Mycolicibacterium smegmatis MSMEG_0758 (Peptidase M50)

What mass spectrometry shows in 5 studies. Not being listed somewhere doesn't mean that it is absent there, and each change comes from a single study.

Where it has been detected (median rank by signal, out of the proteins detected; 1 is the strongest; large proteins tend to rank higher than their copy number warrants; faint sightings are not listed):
  cultured cells | #2100 of 3600 (5 studies, 290 to 2600)

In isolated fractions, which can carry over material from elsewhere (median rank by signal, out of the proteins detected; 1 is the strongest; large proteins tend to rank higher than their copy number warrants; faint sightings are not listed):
  cultured cells, ribosomes | #610 of 3100 (1 study)

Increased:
  ribosomes purified by sucrose cushion from Mycolicibacterium smegmatis mc2155 cultured in Sauton's medium without zinc supplementation; ΔaltRP deletion vs ΔaltRP complemented with the altRP operon, zinc-limited: 1.7× (n=5)